**Mus musculus Seminal vesicle secretory protein 2 (Svs2) [Q8BS30]**

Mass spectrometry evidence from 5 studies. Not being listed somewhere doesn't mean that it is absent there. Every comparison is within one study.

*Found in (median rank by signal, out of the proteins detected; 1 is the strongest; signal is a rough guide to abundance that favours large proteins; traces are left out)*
quadriceps muscle  rank 710 of 3000 (2 studies, 410 to 1000)
intestinal crypts  rank 1100 of 4100 (1 study)
cerebrospinal fluid  rank 1800 of 2800 (1 study)

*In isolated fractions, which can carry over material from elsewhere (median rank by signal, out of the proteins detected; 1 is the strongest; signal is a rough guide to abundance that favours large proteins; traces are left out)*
adipocytes, extracellular vesicles  rank 430 of 1800 (1 study)